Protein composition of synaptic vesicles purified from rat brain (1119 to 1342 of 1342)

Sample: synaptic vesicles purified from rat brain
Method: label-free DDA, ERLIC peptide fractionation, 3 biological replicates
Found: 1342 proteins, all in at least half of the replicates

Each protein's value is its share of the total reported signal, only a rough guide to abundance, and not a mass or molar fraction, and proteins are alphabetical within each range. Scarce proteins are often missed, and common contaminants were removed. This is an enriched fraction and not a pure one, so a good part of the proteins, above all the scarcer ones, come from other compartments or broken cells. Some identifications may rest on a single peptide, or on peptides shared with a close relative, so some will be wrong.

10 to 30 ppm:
Actr1a (Alpha-centractin)
Actr1b (ARP1 actin-related protein 1 homolog B (Yeast))
Adam11 (A disintegrin and metallopeptidase domain 11 (Predicted), isoform CRA_a)
Alg5 (Asparagine-linked glycosylation 5 homolog (Yeast, dolichyl-phosphate beta-glucosyltransferase), isoform CRA_a)
Amer2 (Protein Amer2)
Ank1 (Ankyrin 1, erythroid)
Ap3m1 (AP-3 complex subunit mu-1)
Bcap29 (B-cell receptor-associated protein 29)
Cacfd1 (Calcium channel flower homolog)
Ccdc93 (Coiled-coil domain-containing protein 93)
Cct2 (T-complex protein 1 subunit beta)
Ccz1b (Protein Ccz1b)
Col4a1 (Protein Col4a1)
Commd3 (COMM domain-containing protein 3)
Cpt1c (Palmitoyl thioesterase CPT1C)
Cttnbp2 (Cortactin-binding protein 2)
Dock9 (Dedicator of cytokinesis protein 9)
Endod1 (Protein Endod1)
Fam126b (Family with sequence similarity 126, member B)
Flot2 (Flot2 protein)
Gfra1 (GDNF family receptor alpha-1)
Grm4 (Metabotropic glutamate receptor 4)
Grm8 (Metabotropic glutamate receptor 8)
Hnrnpk (Heterogeneous nuclear ribonucleoprotein K)
Lclat1 (Protein Lclat1)
Mff (Mitochondrial fission factor)
Mpp3 (MAGUK p55 subfamily member 3)
Mpzl1 (Myelin protein zero-like protein 1)
Ncstn (Nicastrin)
Npdc1 (Neural proliferation, differentiation and control, 1)
Nucb1 (Nucleobindin-1)
Parm1 (Castration induced prostatic apoptosis-related protein 1)
Pcdh7 (Protein Pcdh7)
Pdlim5 (PDZ and LIM domain protein 5)
Pi4ka (Phosphatidylinositol 4-kinase alpha)
Prex2 (Protein Prex2)
Rab34 (Ras-related protein Rab-34)
RGD1306148 (Protein AI314180)
RGD1564698 (Protein RGD1564698)
Rhof (Protein Rhof)
Rps11 (Small ribosomal subunit protein uS17)
Scarb2 (Lysosome membrane protein 2)
Slc4a10 (Sodium-driven chloride bicarbonate exchanger)
Spire1 (Protein Spire1)
Tenm4 (Protein Tenm4)
Tfrc (Transferrin receptor protein 1)
Tmem35a (Novel acetylcholine receptor chaperone)
Tmx1 (Protein Tmx1)
Wasl (Neural Wiskott-Aldrich syndrome protein)
Zc3hav1 (Zinc finger CCCH-type antiviral protein 1)
Zfyve1 (Protein Zfyve1)
Zwint (Outer kinetochore KNL1 complex subunit ZWINT)

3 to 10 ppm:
Abca3 (Phospholipid-transporting ATPase ABCA3)
Abhd6 (Monoacylglycerol lipase ABHD6)
Adam10 (Disintegrin and metalloproteinase domain-containing protein 10)
Adcy9 (Adenylate cyclase 9 (Predicted), isoform CRA_b)
Aimp1 (Protein Aimp1)
Akap5 (A-kinase anchor protein 5)
Ampd2 (AMP deaminase 2)
Ampd3 (AMP deaminase 3)
Ank3 (Ankyrin-3)
Ano10 (Anoctamin)
Anxa2 (Annexin A2)
Ap1s1 (Adaptor protein complex AP-1, sigma 1 (Predicted), isoform CRA_b)
Arhgap10 (Protein Arhgap10)
Asap1 (Arf-GAP with SH3 domain, ANK repeat and PH domain-containing protein 1)
Brinp2 (BMP/retinoic acid-inducible neural-specific protein 2)
Cadps2 (Protein Cadps2)
Camlg (Guided entry of tail-anchored proteins factor CAMLG)
Ccdc22 (Coiled-coil domain-containing protein 22)
Ccny (Protein Ccny)
Ccnyl1 (Protein Ccnyl1)
Cd151 (CD151 antigen)
Chmp4b (Charged multivesicular body protein 4B)
Chmp4bl1 (Protein Chmp4bl1)
Clip2 (CAP-Gly domain-containing linker protein 2)
Commd7 (COMM domain containing 7)
Coro2b (Coronin)
Cpm (Carboxypeptidase M (Predicted))
Crip2 (Cysteine-rich protein 2)
Cst3 (Cystatin-C)
Ctnna1 (Catenin (Cadherin associated protein), alpha 1)
Dclk2 (Serine/threonine-protein kinase DCLK2)
Diras1 (Protein Diras1)
Dnaja4 (DnaJ (Hsp40) homolog, subfamily A, member 4)
Dnajb14 (Protein Dnajb14)
Dync1i2 (Cytoplasmic dynein 1 intermediate chain 2)
Eif4g2 (Protein Eif4g2)
Emc1 (Protein Emc1)
Entpd2 (Ectonucleoside triphosphate diphosphohydrolase 2)
Epn2 (Epsin-2)
Eprs1 (Bifunctional glutamate/proline--tRNA ligase)
Ermp1 (Endoplasmic reticulum metallopeptidase 1)
Exoc4 (Exocyst complex component 4)
Fabp5 (Fatty acid-binding protein 5)
Fam131b (Protein FAM131B)
Farp1 (FERM, ARHGEF and pleckstrin domain-containing protein 1)
Fmnl2 (Protein Fmnl2)
Fry (Protein Fry)
Fsd1 (Fsd1 protein)
Fuk (Protein Fuk)
Gabbr1 (Gamma-aminobutyric acid (GABA) B receptor 1)
Get1 (Guided entry of tail-anchored proteins factor 1)
Gfpt1 (Glutamine--fructose-6-phosphate aminotransferase [isomerizing] 1)
Gmppa (Mannose-1-phosphate guanylyltransferase regulatory subunit alpha)
Golga7 (Golgin subfamily A member 7)
Grb2 (Growth factor receptor-bound protein 2)
Grk5 (G protein-coupled receptor kinase 5)
Grm1 (Glutamate receptor, metabotropic 1, isoform CRA_b)
Grm5 (Metabotropic glutamate receptor 5)
Gsta4 (Glutathione S-transferase alpha-4)
Gsta6 (Glutathione S-transferase A6)
Hdlbp (High density lipoprotein binding protein (Vigilin))
Hectd4 (Protein Hectd4)
Htt (Huntingtin)
Ilk (Scaffold protein ILK)
Impdh2 (Inosine-5'-monophosphate dehydrogenase 2)
Inpp4a (Type I inositol 3,4-bisphosphate 4-phosphatase)
Irgq (Protein Irgq)
Itgb8 (Integrin beta)
Kif3b (Kinesin-like protein)
Kif5a (Kinesin heavy chain isoform 5A)
Lactb (Lactamase, beta (Predicted))
Lat (Linker for activation of T-cells family member 1)
Ldlr (Low density lipoprotein receptor, isoform CRA_a)
Lgi3 (Leucine-rich repeat LGI family, member 3 (Predicted), isoform CRA_b)
LOC100909750 (Tyrosine-protein kinase)
Lrrc4b (Leucine-rich repeat-containing protein 4B)
M0R7T7 (Uncharacterized protein)
Map7d2 (MAP7 domain-containing protein 2)
Mapre1 (Microtubule-associated protein RP/EB family member 1)
Mapre2 (Microtubule-associated protein RP/EB family member 2)
Mboat7l1 (RCG56817, isoform CRA_a)
Mfge8 (Lactadherin)
Mtmr1 (Protein Mtmr1)
Myo1d (Unconventional myosin-Id)
Nrk (Protein Nrk)
Nup210l (Protein Nup210l)
Pacs1 (Phosphofurin acidic cluster sorting protein 1)
Pacsin2 (Protein kinase C and casein kinase substrate in neurons 2)
Pcdh10 (Protein Pcdh10)
Pcdh9 (Protein Pcdh9)
Pdcd6 (Programmed cell death protein 6)
Phactr1 (Phosphatase and actin regulator 1)
Phyhip (Phytanoyl-CoA hydroxylase-interacting protein)
Phyhipl (Phytanoyl-CoA hydroxylase-interacting protein-like)
Pianp (PILR alpha-associated neural protein)
Pip4p2 (Type 2 phosphatidylinositol 4,5-bisphosphate 4-phosphatase)
Plxnb1 (Protein Plxnb1)
Plxnb2 (Plexin B2)
Pnkd (Protein Pnkd)
Ppp2r1b (Serine/threonine-protein phosphatase 2A 65 kDa regulatory subunit A beta isoform)
Psmb5 (Proteasome subunit beta type)
Ptprz1 (Receptor-type tyrosine-protein phosphatase zeta)
Rab24 (Max dimerization protein 3)
Rae1 (mRNA export factor)
Rasa3 (Ras GTPase-activating protein 3)
Rcn1 (Protein Rcn1)
RGD1310127 (Protein RGD1310127)
Rgs17 (Protein Rgs17)
Rheb (GTP-binding protein Rheb)
Robo2 (Protein Robo2)
Rpn1 (Dolichyl-diphosphooligosaccharide--protein glycosyltransferase subunit 1)
Rps23 (Small ribosomal subunit protein uS12)
Sacs (Protein Sacs)
Scai (Protein Scai)
Scamp2 (Protein Scamp2)
Scn1a (Sodium channel protein type 1 subunit alpha)
Scn2a (Sodium channel protein type 2 subunit alpha)
Scn4b (Sodium channel regulatory subunit beta-4)
Sec11a (Signal peptidase complex catalytic subunit SEC11A)
Septin9 (Septin-9)
Shc3 (SHC-transforming protein 3)
Sik3 (Protein Sik3)
Sipa1l2 (Signal-induced proliferation-associated 1-like protein 2)
Sipa1l3 (Protein Sipa1l3)
Slc16a1 (Monocarboxylate transporter 1)
Slc20a1 (Sodium-dependent phosphate transporter 1)
Slc38a1 (Sodium-coupled neutral amino acid symporter 1)
Slc38a3 (Sodium-coupled neutral amino acid transporter 3)
Slc44a2 (Choline transporter-like protein 2)
Slc6a9 (Sodium- and chloride-dependent glycine transporter 1)
Slk (RCG57812, isoform CRA_b)
Snta1 (Protein Snta1)
Soga3 (Protein Soga3)
Sorcs2 (Protein Sorcs2)
Spcs3 (Signal peptidase complex subunit 3)
Specc1 (Protein Specc1)
Spry2 (Protein Spry2)
Stk39 (STE20/SPS1-related proline-alanine-rich protein kinase)
Stx3 (Syntaxin-3)
Syncrip (Heterogeneous nuclear ribonucleoprotein Q)
Taok1 (Serine/threonine-protein kinase TAO1)
Tenm3 (Protein Tenm3)
Tfg (Protein Tfg)
Tmed10 (Transmembrane emp24 domain-containing protein 10)
Tmed4 (Protein Tmed4)
Tmed9 (Transmembrane emp24 domain-containing protein 9)
Tmem168 (Transmembrane protein 168)
Tmem243 (Protein Tmem243)
Tmem245 (Transmembrane protein 245)
Ttc7b (Protein Ttc7b)
Tubg1 (Tubulin gamma-1 chain)
Tubgcp2 (Gamma-tubulin complex component)
Tubgcp3 (Gamma-tubulin complex component)
Ubr4 (E3 ubiquitin-protein ligase UBR4)
Unc13a (Protein unc-13 homolog A)
Unc13c (Protein unc-13 homolog C)
Vps13c (Protein Vps13c)
Vps13d (Protein Vps13d)
Wdr48 (Protein Wdr48)
Wdr61 (WD repeat-containing protein 61)
Wipf2 (Protein Wipf2)

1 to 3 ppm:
Adcy5 (Adenylate cyclase 5)
Clasp1 (Protein Clasp1)
Gosr1 (Golgi SNAP receptor complex member 1) — annotated in: Golgi
Olr522 (Olfactory receptor)
Opn4 (Melanopsin) — annotated in: cell membrane and cell projection
Prkg2 (cGMP-dependent protein kinase 2) — annotated in: apical cell membrane and cell membrane
Spdef (Protein Spdef)
Sytl5 (Synaptotagmin-like 5, isoform CRA_a)
Tmem43 (Transmembrane protein 43) — annotated in: endoplasmic reticulum and nucleus
Vps52 (Vacuolar protein sorting-associated protein 52 homolog) — annotated in: Golgi and endosome membrane
Znf672 (Zinc finger protein 672) — annotated in: nucleus